Title: Effect of 24 h anti-CD3/CD28 activation on the proteome of naive splenic CD4+ T cells from young mice (rows 1–288 of 1153)

Naive CD4+ T cells from the spleens of 2-month-old mice were either frozen directly or cultured for 24 hours on plates coated with anti-CD3 and anti-CD28 antibodies. This stimulation engages the T cell receptor and its co-stimulatory receptor, pushing quiescent cells to grow and prepare to divide.

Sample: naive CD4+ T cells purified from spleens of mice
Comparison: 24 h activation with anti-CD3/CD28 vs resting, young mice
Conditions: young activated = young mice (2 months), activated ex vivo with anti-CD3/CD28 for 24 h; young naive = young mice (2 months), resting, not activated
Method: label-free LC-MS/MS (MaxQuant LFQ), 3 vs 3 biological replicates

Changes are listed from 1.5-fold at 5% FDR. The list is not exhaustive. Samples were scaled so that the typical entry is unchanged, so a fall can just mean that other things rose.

Of 2969 proteins compared, 673 were higher and 480 lower in “young activated” than in “young naive”.

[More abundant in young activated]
Gene name,Name,Factor,Replicates agreeing,q
Tfrc,Transferrin receptor protein 1,220x,3/3,0.0003
Uhrf1,E3 ubiquitin-protein ligase UHRF1,77x,2/2,0.0008
Nop53,Ribosome biogenesis protein NOP53,59x,3/3,0.0005
Lig1,DNA ligase 1,55x,2/2,0.0008
Dut,Deoxyuridine 5'-triphosphate nucleotidohydrolase,47x,3/3,0.0003
Hat1,Histone acetyltransferase type B catalytic subunit,42x,2/2,0.0009
Mthfd2,"Bifunctional methylenetetrahydrofolate dehydrogenase/cyclohydrolase, mitochondrial",36x,3/3,0.0007
Dnmt3a,DNA (cytosine-5)-methyltransferase 3A,33x,2/2,0.0009
Pabpc4,Polyadenylate-binding protein OS,32x,3/3,0.0003
Rrm1,Ribonucleoside-diphosphate reductase large subunit,26x,3/3,0.0003
Cdc123,Translation initiation factor eIF2 assembly protein,21x,3/3,0.001
Noc3l,Nucleolar complex protein 3 homolog,21x,2/2,0.0009
Ddx24,ATP-dependent RNA helicase DDX24,20x,3/3,0.0008
Txlna,Alpha-taxilin,17x,2/2,0.001
Gnl2,Nucleolar GTP-binding protein 2,17x,2/2,0.0009
Hirip3,HIRA-interacting protein 3,16x,2/2,0.003
Rpf2,Ribosome production factor 2 homolog,15x,3/3,0.004
Yme1l1,ATP-dependent zinc metalloprotease YME1L1,14x,3/3,0.0006
Csde1,Cold shock domain-containing protein E1,14x,3/3,0.0008
Utp20,Small subunit processome component 20 homolog,13x,3/3,0.0009
Cars1,"Cysteine--tRNA ligase, cytoplasmic",13x,3/3,0.01
Far1,Fatty acyl-CoA reductase 1,12x,2/2,0.003
Cluh,Clustered mitochondria protein homolog,12x,2/2,0.01
Sh2d2a,SH2 domain-containing protein 2A,12x,3/3,0.003
Heatr3,HEAT repeat-containing protein 3,11x,2/2,0.002
Trmt2a,tRNA (uracil-5-)-methyltransferase homolog A,11x,2/2,0.002
Naa25,"N-alpha-acetyltransferase 25, NatB auxiliary subunit",11x,2/2,0.003
Pcna,Proliferating cell nuclear antigen,10x,3/3,0.0003
Nol10,Nucleolar protein 10,9.6x,2/2,0.003
Phf6,PHD finger protein 6,9.5x,2/2,0.02
Ftsj3,pre-rRNA 2'-O-ribose RNA methyltransferase FTSJ3,9.5x,3/3,0.001
Hspbp1,Hsp70-binding protein 1,8.6x,3/3,0.0008
Cebpz,CCAAT/enhancer-binding protein zeta,8.5x,3/3,0.002
Acsl4,Long-chain-fatty-acid--CoA ligase 4,8.4x,3/3,0.001
Zw10,Centromere/kinetochore protein zw10 homolog,8.3x,2/2,0.003
Gnl3,Guanine nucleotide-binding protein-like 3,8.3x,3/3,0.0009
Rrp1b,Ribosomal RNA processing protein 1 homolog B,8.2x,3/3,0.008
Polr1a,DNA-directed RNA polymerase I subunit RPA1,8x,3/3,0.0008
Mdn1,Midasin OS,7.9x,3/3,0.002
Atxn10,Ataxin-10,7.9x,3/3,0.0009
Map2k3,Dual specificity mitogen-activated protein kinase kinase 3,7.5x,3/3,0.0009
Gfm1,"Elongation factor G, mitochondrial",7.5x,3/3,0.003
Rfc3,Replication factor C subunit 3,7.4x,3/3,0.004
Mrps22,Small ribosomal subunit protein mS22,7.1x,3/3,0.001
Dcaf13,DDB1- and CUL4-associated factor 13,7x,3/3,0.004
Nsa2,Ribosome biogenesis protein NSA2 homolog,6.8x,2/2,0.002
Pno1,RNA-binding protein PNO1,6.8x,3/3,0.004
Rbm19,Probable RNA-binding protein 19,6.7x,3/3,0.001
Rfc4,Replication factor C subunit 4,6.6x,2/2,0.003
Clptm1,Putative lipid scramblase CLPTM1,6.6x,2/2,0.003
Chlsn,Cholesin,6.6x,3/3,0.01
Ddx54,ATP-dependent RNA helicase DDX54,6.6x,3/3,0.003
Gsto1,Glutathione S-transferase omega-1,6.5x,2/2,0.003
Mcm5,DNA replication licensing factor MCM5,6.4x,3/3,0.0003
Rrbp1,Ribosome-binding protein 1,6.3x,3/3,0.02
Ddx27,Probable ATP-dependent RNA helicase DDX27,6.3x,3/3,0.002
Grwd1,Glutamate-rich WD repeat-containing protein 1,6.2x,3/3,0.002
Atad2,ATPase family AAA domain-containing protein 2,6.2x,3/3,0.001
Txndc9,Thioredoxin domain-containing protein 9,6.2x,2/2,0.003
Nop2,28S rRNA (cytosine-C(5))-methyltransferase,6.1x,3/3,0.003
Mcm3,DNA replication licensing factor MCM3,6.1x,3/3,0.0005
Usp4,Ubiquitin carboxyl-terminal hydrolase 4,6.1x,3/3,0.008
Psat1,Phosphoserine aminotransferase,6.1x,3/3,0.0008
Lyar,Cell growth-regulating nucleolar protein,6.1x,3/3,0.001
P10404,MLV-related proviral Env polyprotein,6.1x,3/3,0.0009
Ncdn,Neurochondrin,6x,2/2,0.005
Utp6,U3 small nucleolar RNA-associated protein 6 homolog,6x,3/3,0.002
Urb1,Nucleolar pre-ribosomal-associated protein 1,6x,3/3,0.01
Utp14a,U3 small nucleolar RNA-associated protein 14 homolog A,6x,3/3,0.001
Utp3,Something about silencing protein 10,5.9x,3/3,0.02
Noc2l,Nucleolar complex protein 2 homolog,5.8x,3/3,0.002
Mrpl21,Large ribosomal subunit protein bL21m,5.6x,2/2,0.004
Hmbs,Porphobilinogen deaminase,5.6x,3/3,0.002
Nob1,RNA-binding protein NOB1,5.5x,3/3,0.001
Slc2a1,"Solute carrier family 2, facilitated glucose transporter member 1",5.5x,3/3,0.007
Nifk,MKI67 FHA domain-interacting nucleolar phosphoprotein,5.4x,3/3,0.002
Slc3a2,Amino acid transporter heavy chain SLC3A2,5.4x,3/3,0.003
Nfkb2,Nuclear factor NF-kappa-B p100 subunit,5.3x,3/3,0.01
Gigyf2,GRB10-interacting GYF protein 2,5.3x,3/3,0.003
Pdcd11,Protein RRP5 homolog,5.2x,3/3,0.002
Slc16a1,Monocarboxylate transporter 1,5.2x,2/2,0.003
Xpot,Exportin-T,5.2x,3/3,0.002
Nomo1,BOS complex subunit NOMO1,5.2x,2/2,0.006
Sdad1,Protein SDA1 homolog,5.1x,2/2,0.005
Ipo7,Importin-7,5.1x,3/3,0.0005
Idi1,Isopentenyl-diphosphate Delta-isomerase 1,5.1x,3/3,0.002
Ipo4,Importin-4,5x,3/3,0.002
Mphosph10,U3 small nucleolar ribonucleoprotein protein MPP10,5x,3/3,0.002
Ppan,Suppressor of SWI4 1 homolog,4.9x,3/3,0.0008
Cox17,Cytochrome c oxidase copper chaperone,4.9x,2/2,0.003
Srm,Spermidine synthase,4.9x,3/3,0.0005
Tfip11,Tuftelin-interacting protein 11,4.8x,3/3,0.02
Umps,Uridine 5'-monophosphate synthase,4.8x,3/3,0.0008
Hectd1,E3 ubiquitin-protein ligase HECTD1,4.8x,3/3,0.001
Aacs,Acetoacetyl-CoA synthetase,4.8x,3/3,0.006
Pam16,Mitochondrial import inner membrane translocase subunit TIM16,4.8x,3/3,0.001
Trmt1,tRNA (guanine(26)-N(2))-dimethyltransferase,4.8x,2/2,0.005
Smyd5,Protein-lysine N-trimethyltransferase SMYD5,4.7x,3/3,0.004
Pop1,"Processing of 1, ribonuclease P/MRP family, (S. cerevisiae) OS",4.6x,2/2,0.01
Nap1l1,Nucleosome assembly protein 1-like 1,4.6x,3/3,0.0005
Ybx1,Y-box-binding protein 1,4.6x,3/3,0.0005
Wdr3,WD repeat-containing protein 3,4.6x,3/3,0.008
Nmd3,60S ribosomal export protein NMD3,4.5x,3/3,0.001
Ubl4a,Ubiquitin-like protein 4A,4.5x,3/3,0.002
Slc7a6os,Probable RNA polymerase II nuclear localization protein SLC7A6OS,4.5x,2/2,0.007
Abcf2,ATP-binding cassette sub-family F member 2,4.5x,3/3,0.003
Mcm2,DNA replication licensing factor MCM2,4.5x,3/3,0.0005
Ccdc86,Coiled-coil domain-containing protein 86,4.4x,2/2,0.005
Rrs1,Ribosome biogenesis regulatory protein homolog,4.4x,2/2,0.003
Znf622,Cytoplasmic 60S subunit biogenesis factor ZNF622,4.4x,3/3,0.005
Mcu,"Calcium uniporter protein, mitochondrial",4.4x,3/3,0.003
Rel,Proto-oncogene c-Rel,4.3x,3/3,0.001
Psmg3,Proteasome assembly chaperone 3,4.3x,2/2,0.006
Rnf20,E3 ubiquitin-protein ligase BRE1A,4.2x,2/2,0.007
Pus7,Pseudouridylate synthase 7 homolog,4.2x,3/3,0.002
Rpap3,RNA polymerase II-associated protein 3,4.2x,2/2,0.007
Armc6,Armadillo repeat-containing protein 6,4.1x,2/2,0.009
Mcm6,DNA replication licensing factor MCM6,4x,3/3,0.0005
Nop14,Nucleolar protein 14,4x,3/3,0.01
Fam162a,Protein FAM162A,4x,3/3,0.004
Ddx56,Probable ATP-dependent RNA helicase DDX56,4x,3/3,0.003

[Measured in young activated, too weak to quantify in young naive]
Symbol,Protein,Replicates detected
Kpna2,Importin subunit alpha-1,3/3
Rrm2,Ribonucleoside-diphosphate reductase subunit M2,3/3
Ybx3,Y-box-binding protein 3,3/3
Ubap2,Ubiquitin-associated protein 2,3/3
Bsg,Basigin,3/3
Znrd2,Protein ZNRD2,3/3
Mki67,Proliferation marker protein Ki-67,3/3
Larp4,La-related protein 4,3/3
Marcksl1,MARCKS-related protein,3/3
Gemin5,Gem-associated protein 5,3/3
Smc2,Structural maintenance of chromosomes protein 2,3/3
Pitpnb,Phosphatidylinositol transfer protein beta isoform,3/3
Slc29a1,Equilibrative nucleoside transporter 1,3/3
Lman1,Protein ERGIC-53,3/3
Baz1a,Bromodomain adjacent to zinc finger domain protein 1A,3/3
Uck2,Uridine-cytidine kinase 2,3/3
Tnfrsf4,Tumor necrosis factor receptor superfamily member 4,3/3
Slc7a1,High affinity cationic amino acid transporter 1,3/3
Lag3,Lymphocyte activation gene 3 protein,3/3
Ttc39b,Tetratricopeptide repeat protein 39B,3/3
Sfr1,Swi5-dependent recombination DNA repair protein 1 homolog,3/3
Il2ra,Interleukin-2 receptor subunit alpha,3/3
Slfn2,Schlafen family member 2,3/3
Tarbp1,tRNA (guanosine(18)-2'-O)-methyltransferase TARBP1,3/3
Tnfrsf18,Tumor necrosis factor receptor superfamily member 18,3/3
Prim1,DNA primase small subunit,3/3
Nfatc1,"Nuclear factor of activated T-cells, cytoplasmic 1",3/3
Malt1,Mucosa-associated lymphoid tissue lymphoma translocation protein 1 homolog,3/3
Mrps26,Small ribosomal subunit protein mS26,3/3
Slamf1,Signaling lymphocytic activation molecule,3/3
Cd200,OX-2 membrane glycoprotein,3/3
Sdf2l1,Stromal cell-derived factor 2-like protein 1,3/3
Rilpl2,RILP-like protein 2,3/3
Cdk2ap1,Cyclin-dependent kinase 2-associated protein 1,3/3
Larp4b,La-related protein 4B,3/3
Tyms,Thymidylate synthase,3/3
Itgb1,Integrin beta-1,3/3
Pomp,Proteasome maturation protein,3/3
Mrpl9,Large ribosomal subunit protein bL9m,3/3
Mrps28,Small ribosomal subunit protein bS1m,3/3
Rsl24d1,Probable ribosome biogenesis protein RLP24,3/3
Nufip2,FMR1-interacting protein NUFIP2,3/3
Ube2s,Ubiquitin-conjugating enzyme E2 S,3/3

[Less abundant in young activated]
Gene,Description,Factor,Replicates agreeing,q
Lmna,Prelamin-A/C,23x,3/3,0.003
Idh1,Isocitrate dehydrogenase [NADP] cytoplasmic,22x,2/2,0.01
Rasa3,Ras GTPase-activating protein 3,18x,3/3,0.0005
Rasgrp2,RAS guanyl-releasing protein 2,18x,3/3,0.004
Ttc38,Tetratricopeptide repeat protein 38,16x,3/3,0.002
Pdcd4,Programmed cell death protein 4,14x,3/3,0.003
Cpm,Carboxypeptidase M,7.9x,2/2,0.003
Ifit1,Antiviral innate immune response effector IFIT1,7.6x,3/3,0.0009
Serpinb9,SERPIN domain-containing protein OS,7.2x,3/3,0.009
Gbp7,Guanylate-binding protein 7,6.6x,3/3,0.001
Slfn5,Schlafen family member 5,6.3x,3/3,0.002
Tdrp,Testis development-related protein,6.2x,2/2,0.005
Dapl1,Death-associated protein-like 1,5.1x,3/3,0.002
Ripor2,Rho family-interacting cell polarization regulator 2,5x,3/3,0.03
Iqgap2,Ras GTPase-activating-like protein IQGAP2,4.9x,3/3,0.009
Arhgap15,Rho GTPase-activating protein 15,4.7x,3/3,0.001
Sqor,"Sulfide:quinone oxidoreductase, mitochondrial",4.6x,2/2,0.02
Gbp6,Guanylate-binding protein 6,4.6x,2/2,0.004
Asrgl1,Isoaspartyl peptidase/L-asparaginase,4.5x,3/3,0.01
Tgtp1,T-cell-specific guanine nucleotide triphosphate-binding protein 1,4.5x,3/3,0.0009
Sun2,SUN domain-containing protein 2,4.5x,3/3,0.0009
Cd3e,T-cell surface glycoprotein CD3 epsilon chain,4.2x,3/3,0.003
Ablim1,Actin-binding LIM protein 1,4.2x,3/3,0.01
Rnf213,E3 ubiquitin-protein ligase RNF213,4x,3/3,0.02
Iah1,Isoamyl acetate-hydrolyzing esterase 1 homolog,3.9x,2/2,0.01
Hexa,Beta-hexosaminidase subunit alpha,3.7x,3/3,0.008
Hexb,Beta-hexosaminidase subunit beta,3.6x,3/3,0.02
Dguok,"Deoxyguanosine kinase, mitochondrial",3.6x,3/3,0.003
Cd247,T-cell surface glycoprotein CD3 zeta chain,3.6x,3/3,0.005
S100a13,Protein S100-A13,3.6x,3/3,0.004
Tcf7,Transcription factor 7,3.5x,3/3,0.001
Cpt1a,"Carnitine O-palmitoyltransferase 1, liver isoform",3.5x,3/3,0.002
Zbp1,Z-DNA-binding protein 1,3.5x,2/2,0.004
Lgals9,Galectin-9,3.4x,3/3,0.0008
Rigi,Antiviral innate immune response receptor RIG-I,3.4x,3/3,0.003
Kbtbd11,Kelch repeat and BTB domain-containing protein 11,3.3x,3/3,0.001
Pyhin1,Pyrin and HIN domain-containing protein 1,3.3x,3/3,0.0007
Hp1bp3,Heterochromatin protein 1-binding protein 3,3.3x,3/3,0.001
Tspoap1,Peripheral-type benzodiazepine receptor-associated protein 1,3.2x,3/3,0.002
Prkd2,Serine/threonine-protein kinase D2,3.2x,3/3,0.001
Cdkn2aip,CDKN2A-interacting protein,3.2x,3/3,0.01
Sp100,Nuclear autoantigen Sp-100,3.2x,3/3,0.001
H2ac21,Histone H2A type 2-B,3.1x,3/3,0.009
Vrk3,Serine/threonine-protein kinase VRK3,3.1x,3/3,0.001
Imp4,U3 small nucleolar ribonucleoprotein protein IMP4,3.1x,2/2,0.02
Hbb-bs,GLOBIN domain-containing protein OS,3.1x,3/3,0.004
Gsn,Gelsolin,3.1x,3/3,0.002
Slfn1,Schlafen family member 1,3.1x,3/3,0.0009
Znf512,Zinc finger protein 512,3x,2/2,0.05
Abhd14b,Putative protein-lysine deacylase ABHD14B,3x,2/2,0.02
Arhgap4,Rho GTPase-activating protein 4 OS,3x,3/3,0.005
Vim,Vimentin,3x,3/3,0.0008
Cyth1,Cytohesin-1,3x,3/3,0.005
Themis,Protein THEMIS,3x,3/3,0.002
Hspa1a,Heat shock 70 kDa protein 1A,3x,3/3,0.02
Znf148,Zinc finger protein 148,3x,2/2,0.03
Crip1,Cysteine-rich protein 1,2.9x,3/3,0.0008
Tgfb1,Transforming growth factor beta-1 proprotein,2.9x,2/2,0.01
H2bu2,H2B.U histone 2,2.9x,3/3,0.006
H2ax,Histone H2AX,2.9x,3/3,0.007
Rp1,Oxygen-regulated protein 1,2.9x,3/3,0.002
Lef1,Lymphoid enhancer-binding factor 1,2.9x,3/3,0.003
H1-2,Histone H1.2,2.9x,3/3,0.002
Gmfg,Glia maturation factor gamma,2.9x,3/3,0.001
Mecp2,Methyl-CpG-binding protein 2,2.8x,3/3,0.002
Samhd1,Deoxynucleoside triphosphate triphosphohydrolase SAMHD1,2.8x,3/3,0.0005
Gbp9,GB1/RHD3-type G domain-containing protein OS,2.8x,3/3,0.003
Mapk3,Mitogen-activated protein kinase 3,2.8x,2/2,0.01
Bphl,Serine hydrolase BPHL,2.8x,3/3,0.005
Ifi203,Interferon-activable protein 203,2.8x,2/2,0.02
Arhgap25,Rho GTPase-activating protein 25,2.7x,3/3,0.002
H1-1,Histone H1.1,2.7x,3/3,0.002
Lpxn,Leupaxin,2.7x,3/3,0.01
Icam2,Intercellular adhesion molecule 2,2.7x,3/3,0.02
Lxn,Latexin,2.7x,2/2,0.04
H1-5,Histone H1.5,2.7x,3/3,0.002
Mov10,Putative helicase MOV-10,2.7x,2/2,0.02
Bles03,UPF0696 protein C11orf68 homolog,2.7x,3/3,0.005
Rassf2,Ras association domain-containing protein 2,2.7x,3/3,0.001
Nipsnap2,Protein NipSnap homolog 2,2.7x,2/2,0.009
Rgs14,Regulator of G-protein signaling 14,2.6x,3/3,0.004
Swap70,Switch-associated protein 70,2.6x,3/3,0.006
Acsf2,"Medium-chain acyl-CoA ligase ACSF2, mitochondrial",2.6x,3/3,0.01
Cnn2,Calponin-2,2.6x,3/3,0.002
Cd3g,T-cell surface glycoprotein CD3 gamma chain,2.6x,3/3,0.003
Cd3d,T-cell surface glycoprotein CD3 delta chain,2.6x,3/3,0.003
Pgm2,Phosphopentomutase,2.6x,3/3,0.001
Psmb10,Proteasome subunit beta type-10,2.6x,3/3,0.001
Arhgap27,Rho GTPase-activating protein 27,2.6x,3/3,0.01
Acss2,"Acetyl-coenzyme A synthetase, cytoplasmic",2.6x,2/2,0.006
Dpp4,Dipeptidyl peptidase 4,2.6x,2/2,0.04
Pea15,Astrocytic phosphoprotein PEA-15,2.6x,2/2,0.04
Cggbp1,CGG triplet repeat-binding protein 1,2.5x,3/3,0.01
Hsd11b1,11-beta-hydroxysteroid dehydrogenase 1,2.5x,3/3,0.005
Cnp,"2',3'-cyclic-nucleotide 3'-phosphodiesterase",2.5x,3/3,0.001
Lpcat3,Lysophospholipid acyltransferase 5,2.5x,2/2,0.03
Cryl1,Lambda-crystallin homolog,2.5x,3/3,0.002
Mdh1,"Malate dehydrogenase, cytoplasmic",2.5x,3/3,0.001
Selenoh,Selenoprotein H,2.5x,3/3,0.002
Pdk1,"[Pyruvate dehydrogenase (acetyl-transferring)] kinase isozyme 1, mitochondrial",2.5x,3/3,0.002
Lasp1,LIM and SH3 domain protein 1,2.5x,3/3,0.002
Psmb9,Proteasome subunit beta type-9,2.5x,3/3,0.003
Znf22,Zinc finger protein 22,2.5x,3/3,0.002
Itpr3,"Inositol 1,4,5-trisphosphate-gated calcium channel ITPR3",2.5x,2/2,0.02
Tecpr1,Tectonin beta-propeller repeat-containing protein 1,2.5x,3/3,0.003
Anxa5,Annexin A5,2.5x,3/3,0.001
Dffa,DNA fragmentation factor subunit alpha,2.5x,3/3,0.002
Uba7,Ubiquitin-like modifier-activating enzyme 7,2.5x,2/2,0.03
Arhgap9,ArhGAP9,2.5x,3/3,0.03
Cbr1,Carbonyl reductase [NADPH] 1,2.4x,3/3,0.001
Parp3,Protein mono-ADP-ribosyltransferase PARP3,2.4x,3/3,0.001
Ago1,Protein argonaute-1,2.4x,3/3,0.006
Mndal,Myeloid cell nuclear differentiation antigen-like protein,2.4x,3/3,0.003
Hmgb2,High mobility group protein B2,2.4x,3/3,0.0007
Fyb1,FYN-binding protein 1,2.4x,3/3,0.001
Arhgdib,Rho GDP-dissociation inhibitor 2,2.4x,3/3,0.002
Stat1,Signal transducer and activator of transcription 1,2.4x,3/3,0.001
Cyria,CYFIP-related Rac1 interactor A,2.4x,2/2,0.02
H1-4,Histone H1.4,2.4x,3/3,0.003
H1-0,Histone H1.0,2.4x,3/3,0.008

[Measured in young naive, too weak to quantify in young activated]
Gene name,Name,Replicates detected
Cmpk2,"UMP-CMP kinase 2, mitochondrial",3/3
Clec2d,C-type lectin domain family 2 member D,3/3
Entpd5,Ectonucleoside triphosphate diphosphohydrolase 5,3/3
Arrb1,Beta-arrestin-1,3/3

Transferrin receptor, ribosome biogenesis factors, nucleotide synthesis enzymes (Rrm1, Rrm2, Dut, Tyms, Mthfd2) and DNA replication proteins (Pcna, Lig1, Uhrf1, Mki67) rise, marking exit from quiescence and preparation for S phase. Quiescence-associated proteins such as Pdcd4, Rasa3 and Rasgrp2 fall, as do several interferon-inducible GTPases. The lower CD3 epsilon and zeta chains fit receptor downregulation after stimulation.